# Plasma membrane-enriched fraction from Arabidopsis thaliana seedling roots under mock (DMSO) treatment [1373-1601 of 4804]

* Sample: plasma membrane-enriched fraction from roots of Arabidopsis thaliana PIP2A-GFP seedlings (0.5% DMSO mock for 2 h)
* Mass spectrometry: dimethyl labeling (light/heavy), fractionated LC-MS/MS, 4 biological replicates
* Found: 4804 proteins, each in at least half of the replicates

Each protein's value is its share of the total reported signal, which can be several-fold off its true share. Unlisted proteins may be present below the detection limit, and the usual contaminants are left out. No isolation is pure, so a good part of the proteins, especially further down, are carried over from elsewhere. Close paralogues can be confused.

* Diacylglycerol kinase 3 (DGK3)  65 ppm
* Coatomer subunit delta (At5g05010)  65 ppm
* 6-phosphogluconate dehydrogenase, decarboxylating 1, chloroplastic (PGD1)  65 ppm
* Glucan endo-1,3-beta-glucosidase 13 (At5g56590)  65 ppm
* DEAD-box ATP-dependent RNA helicase 28 (RH28)  64 ppm
* Cytochrome P450 71B2 (CYP71B2)  64 ppm
* Chaperone protein ClpC1, chloroplastic (CLPC1)  64 ppm
* Transcription elongation factor SPT6-like (At1g63210)  64 ppm
* Probable histone H2A.7 (At5g59870)  64 ppm
* copper ion binding (At4g12340)  64 ppm
* Outer envelope pore protein 16-1, chloroplastic (OEP161)  64 ppm
* Protein SUPPRESSOR OF K(+) TRANSPORT GROWTH DEFECT 1 (SKD1)  64 ppm
* Galactose oxidase/kelch repeat superfamily protein (At1g51540)  63 ppm
* Large ribosomal subunit protein P3y (RPP3B)  63 ppm
* 6-phosphogluconate dehydrogenase, decarboxylating 2 (PGD2)  63 ppm
* DEAD-box ATP-dependent RNA helicase 30 (RH30)  63 ppm
* Large ribosomal subunit protein eL18y (RPL18B)  63 ppm
* Membrane-associated protein VIPP1, chloroplastic (VIPP1)  63 ppm
* Tubulin beta-5 chain (TUBB5)  63 ppm
* Putative UDP-arabinose 4-epimerase 4 (At5g44480)  63 ppm
* Preprotein translocase Sec, Sec61-beta subunit protein (At5g60460)  63 ppm
* Syntaxin-32 (SYP32)  63 ppm
* Probable 2-oxoacid dependent dioxygenase (GSL-OH)  63 ppm
* ADP-ribosylation factor-like protein 8b (ARL8B)  62 ppm
* U3 small nucleolar RNA-associated protein 18 homolog (At5g14050)  62 ppm
* S-adenosylmethionine carrier 1, chloroplastic/mitochondrial (SAMC1)  62 ppm
* Putative lipid phosphate phosphatase 3, chloroplastic (LPP3)  62 ppm
* Ubiquitin-conjugating enzyme E2 36 (UBC36)  62 ppm
* Bifunctional dTDP-4-dehydrorhamnose 3,5-epimerase/dTDP-4-dehydrorhamnose reductase (NRS/ER)  62 ppm
* RNA-binding (RRM/RBD/RNP motifs) family protein (AT5G46840.1)  61 ppm
* ABC transporter C family member 10 (ABCC10)  61 ppm
* Probable galacturonosyltransferase 7 (GAUT7)  61 ppm
* unknown protein (At1g31130)  61 ppm
* LysM domain-containing GPI-anchored protein 1 (LYM1)  61 ppm
* Cationic amino acid transporter 9, chloroplastic (CAT9)  61 ppm
* Small ribosomal subunit protein eS28x (RPS28C)  61 ppm, seen in 3 of 4
* UNC93-like protein 3 (At3g09470)  61 ppm
* Eukaryotic translation initiation factor 3 subunit B (TIF3B1)  61 ppm
* Protein of unknown function (DUF1421) (At5g14540)  60 ppm
* Ubiquitin-activating enzyme E1 1 (UBA1)  60 ppm
* rRNA 2'-O-methyltransferase fibrillarin 1 (FIB1)  60 ppm
* Nuclear pore complex protein NUP205 (NUP205)  60 ppm
* ABC transporter B family member 21 (ABCB21)  60 ppm
* Eukaryotic translation initiation factor 3 subunit I (TIF3I1)  60 ppm
* Ras-related protein RABA4a (RABA4A)  60 ppm
* Cytosolic enolase 3 (ENO3)  60 ppm
* PTI1-like tyrosine-protein kinase 3 (PTI13)  60 ppm
* unknown protein (At1g56660)  60 ppm
* Protein TORNADO 2 (TRN2)  60 ppm
* Ras-related protein RABF2b (RABF2B)  60 ppm
* Xyloglucan endotransglucosylase/hydrolase protein 4 (XTH4)  60 ppm
* MIF4G domain-containing protein / MA3 domain-containing protein (At1g80930)  60 ppm
* Signal peptidase complex subunit 3A (At3g05230)  60 ppm
* Metacaspase-4 (AMC4)  60 ppm
* ATPase 10, plasma membrane-type (AHA10)  60 ppm
* Fucosyltransferase 6 (FUT6)  60 ppm
* Probable cysteine protease RDL3 (RDL3)  59 ppm
* Protein HYPER-SENSITIVITY-RELATED 4 (HSR4)  59 ppm
* Glutamate synthase 1 [NADH], chloroplastic (GLT1)  59 ppm
* Protein PECTIC ARABINOGALACTAN SYNTHESIS-RELATED (PAGR)  59 ppm
* UDP-glucose 6-dehydrogenase 3 (UGD3)  59 ppm
* alpha/beta-Hydrolases superfamily protein (At2g18360)  59 ppm
* Adenosylhomocysteinase 2 (SAHH2)  59 ppm
* Major facilitator superfamily protein (At5g14120)  59 ppm
* Glutathione S-transferase F10 (GSTF10)  59 ppm
* Nucleobase-ascorbate transporter 3 (NAT3)  59 ppm
* Polyol transporter 5 (PLT5)  58 ppm
* Cytochrome P450 71B7 (CYP71B7)  58 ppm
* Nucleobase-ascorbate transporter 12 (NAT12)  58 ppm
* Putative DEAD-box ATP-dependent RNA helicase 29 (RH29)  58 ppm
* Auxin transport protein BIG (BIG)  58 ppm
* High-affinity nitrate transporter 3.1 (NRT3.1)  58 ppm
* N-terminal acetyltransferase A complex auxiliary subunit NAA15 (NAA15)  58 ppm
* Protein STRICTOSIDINE SYNTHASE-LIKE 3 (SSL3)  58 ppm
* Heat shock protein 90-2 (HSP90-2)  58 ppm
* Protease Do-like 9 (DEGP9)  58 ppm
* Plant invertase/pectin methylesterase inhibitor superfamily protein (AT5G62350.1)  57 ppm
* eukaryotic translation initiation factor 2 gamma subunit (At1g04170)  57 ppm
* UMP-CMP kinase 3 (UMK3)  57 ppm
* Probable splicing factor 3A subunit 1 (At1g14650)  57 ppm
* Small ribosomal subunit protein uS5w (RPS2D)  57 ppm
* Integral membrane Yip1 family protein (At3g05280)  57 ppm
* Malate dehydrogenase 1, mitochondrial (At1g53240)  57 ppm
* Endoglucanase 6 (At1g64390)  57 ppm
* Peroxisomal isocitrate dehydrogenase [NADP] (ICDH)  56 ppm
* 26S proteasome non-ATPase regulatory subunit 11 homolog (RPN6)  56 ppm
* Transcription factor IIS family protein (At5g27310)  56 ppm, seen in 3 of 4
* Proline--tRNA ligase, cytoplasmic (At3g62120)  56 ppm
* Hyperosmolality-gated Ca2+ permeable channel 2.4 (OSCA2.4)  56 ppm
* Large ribosomal subunit protein eL30x (RPL30C/RPL30A)  56 ppm
* FUNCTIONS IN: molecular_function unknown (At3g18790)  56 ppm
* Aspartate aminotransferase, cytoplasmic isozyme 1 (ASP2)  56 ppm
* Transducin/WD40 repeat-like superfamily protein (At4g00090)  56 ppm
* Uncharacterized TPR repeat-containing protein At2g32450 (At2g32450)  56 ppm
* ABC transporter B family member 28 (ABCB28)  56 ppm
* Plastidic glucose transporter 4 (At5g16150)  55 ppm
* Probable inactive beta-glucosidase 25 (BGLU25)  55 ppm
* Endoplasmic reticulum vesicle transporter protein (AT1G22200)  55 ppm
* Probable glycosyltransferase STELLO1 (STL1)  55 ppm
* unknown protein (AT5G08540.1)  55 ppm
* Fe(2+) transport protein 3, chloroplastic (IRT3)  55 ppm
* Glucomannan 4-beta-mannosyltransferase 2 (CSLA2)  55 ppm
* splicing factor, putative (At5g64270)  55 ppm
* 26S proteasome non-ATPase regulatory subunit 3 homolog A (RPN3A)  55 ppm
* Protein TPLATE (TPLATE)  55 ppm
* Protein CHLOROPLAST J-LIKE DOMAIN 1, chloroplastic (CJD1)  55 ppm
* Peptidyl-prolyl cis-trans isomerase CYP23 (CYP23)  54 ppm
* Aluminum-activated malate transporter 9 (ALMT9)  54 ppm
* Leucine-rich repeat receptor-like serine/threonine/tyrosine-protein kinase SOBIR1 (SOBIR1)  54 ppm
* 14-3-3-like protein G-BOX factor 14 kappa (GRF8)  54 ppm
* Probable sugar phosphate/phosphate translocator At1g48230 (At1g48230)  54 ppm
* FAD/NAD(P)-binding oxidoreductase family protein (At5g22140)  54 ppm
* NAD(P)-binding Rossmann-fold superfamily protein (At5g15910)  54 ppm
* COBRA-like protein 7 (COBL7)  54 ppm
* Cytochrome c oxidase assembly protein COX11, mitochondrial (COX11)  54 ppm
* Transducin/WD40 repeat-like superfamily protein (At2g18900)  54 ppm
* NAD(P)-binding Rossmann-fold superfamily protein (At5g19440)  54 ppm
* Protein transport protein SEC23 B (SEC23B)  53 ppm
* Syntaxin-61 (SYP61)  53 ppm
* Polygalacturonate 4-alpha-galacturonosyltransferase (GAUT1)  53 ppm
* Probable prolyl 4-hydroxylase 7 (P4H7)  53 ppm
* Putative glycosyltransferase 7 (GT7)  53 ppm
* Elicitor peptide 7 (PEP7)  53 ppm
* Plasma-membrane choline transporter family protein (At4g38640)  53 ppm
* Large ribosomal subunit protein uL16c (rpl16)  53 ppm
* CBL-interacting serine/threonine-protein kinase 8 (CIPK8)  53 ppm
* Lung seven transmembrane receptor family protein (At1g72480)  53 ppm
* WAT1-related protein At2g39510 (At2g39510)  53 ppm
* Exportin-2 (CAS)  53 ppm
* Mechanosensitive ion channel protein 6 (MSL6)  53 ppm
* Potassium transporter 5 (POT5)  53 ppm
* Calcium-dependent protein kinase 31 (CPK31)  53 ppm
* Peter Pan-like protein (PPAN)  52 ppm
* Transketolase-1, chloroplastic (TKL-1)  52 ppm
* Ras-related protein RABA1d (RABA1D)  52 ppm
* GDP-mannose 4,6 dehydratase 2 (MUR1)  52 ppm
* Vacuolar iron transporter homolog 2.1 (VTL5)  52 ppm
* unknown protein (AT2G20390)  52 ppm
* C2 domain-containing protein At1g53590 (NTMC2T6.1)  52 ppm
* Exostosin family protein (At4g38040)  52 ppm
* Ankyrin repeat-containing protein ITN1 (ITN1)  52 ppm
* Ribosome biogenesis protein NOP53 (At2g40430)  52 ppm
* Acetyl-CoA acetyltransferase 2 (ACCT2)  52 ppm
* Remorin family protein (At4g00670)  52 ppm
* Nucleolar complex-associated protein 2 (NOC2)  52 ppm
* Photosystem I reaction center subunit IV A, chloroplastic (PSAE1)  52 ppm
* Copper transport protein CCH (CCH)  52 ppm
* Isopentenyl-diphosphate Delta-isomerase II, chloroplastic (IPP2)  52 ppm, seen in 3 of 4
* secE/sec61-gamma protein transport protein (AT4G24920)  52 ppm
* Probable glutathione peroxidase 5 (GPX5)  51 ppm
* Small ribosomal subunit protein RACK1z (RACK1A)  51 ppm
* T-complex protein 1 subunit zeta 1 (CCT6A)  51 ppm
* Chaperonin CPN60-like 1, mitochondrial (At2g33210)  51 ppm
* P-loop containing nucleoside triphosphate hydrolases superfamily protein (At3g03060)  51 ppm
* NHL domain-containing protein (AT3G07060.1)  51 ppm
* Ras-related protein RABD2a (RABD2A)  51 ppm
* Aconitate hydratase 2, mitochondrial (ACO2)  51 ppm
* 26S proteasome non-ATPase regulatory subunit 1 homolog A (RPN2A)  51 ppm
* 26S proteasome regulatory subunit 7 homolog A (RPT1A)  51 ppm
* NAD(P)-binding Rossmann-fold superfamily protein (At4g13180)  51 ppm
* Glucan endo-1,3-beta-glucosidase 12 (At4g29360)  51 ppm
* Eukaryotic translation initiation factor 5A-2 (ELF5A-2)  51 ppm
* crooked neck protein, putative / cell cycle protein, putative (At5g41770)  51 ppm
* RING/U-box superfamily protein (AT2G14835)  50 ppm
* UDP-D-apiose/UDP-D-xylose synthase 1 (AXS1)  50 ppm
* Sister chromatid cohesion protein PDS5 homolog A (PDS5A)  50 ppm
* Protein HIGH ARSENIC CONTENT 1, mitochondrial (HAC1)  50 ppm
* ABC transporter B family member 20 (ABCB20)  50 ppm
* Eukaryotic aspartyl protease family protein (At5g07030)  50 ppm
* Calcium-transporting ATPase 1 (ACA1)  50 ppm
* Thioesterase superfamily protein (At2g22230)  50 ppm
* Vacuolar-sorting protein BRO1 (BRO1)  50 ppm
* Chalcone synthase (CHS)  50 ppm
* Vesicle-associated protein 2-1 (PVA21)  50 ppm
* 24-methylenesterol C-methyltransferase 2 (SMT2)  50 ppm
* Ribosomal protein L1p/L10e family (At3g58660)  50 ppm
* Dihydrolipoyllysine-residue succinyltransferase component of 2-oxoglutarate dehydrogenase complex 1, mitochondrial (At5g55070)  49 ppm
* Calcium-transporting ATPase 9, plasma membrane-type (ACA9)  49 ppm
* Thioredoxin H2 (TRX2)  49 ppm
* Staphylococcal-like nuclease CAN1 (CAN1)  49 ppm
* YTH domain-containing protein ECT2 (ECT2)  49 ppm
* Protein TORMOZ EMBRYO DEFECTIVE (TOZ)  49 ppm
* Disease resistance-like protein DSC1 (DSC1)  49 ppm
* Probable galacturonosyltransferase 9 (GAUT9)  49 ppm
* Endoplasmic reticulum vesicle transporter protein (AT1G36050)  49 ppm
* ADP,ATP carrier protein 3, mitochondrial (AAC3)  49 ppm
* Ubiquitin-specific protease family C19-related protein (AT1G78880.1)  49 ppm
* Glycosyltransferase-like KOBITO 1 (ELD1)  49 ppm
* Probable methyltransferase PMT5 (At2g03480)  49 ppm
* MAP3K epsilon protein kinase 1 (M3KE1)  49 ppm
* Inorganic pyrophosphatase TTM2 (TTM2)  49 ppm
* Protein KINESIN LIGHT CHAIN-RELATED 1 (KLCR1)  49 ppm
* MLP-like protein 328 (MLP328)  49 ppm
* Protein BTR1 (BTR1)  48 ppm
* 26S proteasome non-ATPase regulatory subunit 12 homolog A (RPN5A/RPN5B)  48 ppm
* Ribosome production factor 2 homolog (At3g23620)  48 ppm
* Ketol-acid reductoisomerase, chloroplastic (At3g58610)  48 ppm
* Outer envelope pore protein 21B, chloroplastic (OEP21B)  47 ppm
* Nuclear pore complex protein NUP54 (NUP54)  47 ppm
* Protein LIKE COV 1 (LCV1)  47 ppm
* Phenylalanine ammonia-lyase 1 (PAL1)  47 ppm
* Glutamate dehydrogenase 2 (GDH2)  47 ppm
* Importin subunit alpha-4 (IMPA4)  47 ppm
* myosin heavy chain-related (At1g64330)  47 ppm
* Ubiquitin domain-containing protein (At1g53400)  47 ppm
* Probable receptor-like protein kinase At5g24010 (At5g24010)  47 ppm
* NADH dehydrogenase [ubiquinone] 1 alpha subcomplex subunit 13-A (MEE4)  47 ppm
* UDP-arabinopyranose mutase 1 (RGP1)  47 ppm
* Casein kinase II subunit alpha-2 (CKA2)  47 ppm
* Serine/threonine-protein kinase BSK6 (BSK6)  47 ppm
* Cellulose synthase-like protein D3 (CSLD3)  47 ppm
* Early nodulin-like protein 8 (ENODL8)  47 ppm
* Probable phospholipid hydroperoxide glutathione peroxidase 6, mitochondrial (GPX6)  47 ppm
* Villin-2 (VLN2)  47 ppm
* Small ribosomal subunit protein uS11c (rps11)  47 ppm
* Bet1-like SNARE 1-2 (BET12)  47 ppm
* Exocyst complex component SEC8 (SEC8)  47 ppm
* Receptor-like protein kinase 7 (RLK7)  47 ppm
* Large ribosomal subunit protein uL13w (RPL13AD)  47 ppm
* Auxin transporter protein 1 (AUX1)  47 ppm
* Ras-related protein RABG3c (RABG3C)  46 ppm
* Protein BONZAI 2 (BON2)  46 ppm
* Zinc protease PQQL-like (At5g56730)  46 ppm
* unknown protein (At3g12650)  46 ppm
* NADH dehydrogenase [ubiquinone] 1 beta subcomplex subunit 8, mitochondrial (At5g47570)  46 ppm
* Nicotianamine synthase 1 (NAS1)  46 ppm
* Eukaryotic aspartyl protease family protein (AT5G43100.1)  46 ppm
* Probable phospholipid-transporting ATPase 5 (ALA5)  46 ppm
* Probable receptor-like protein kinase At5g18500 (At5g18500)  46 ppm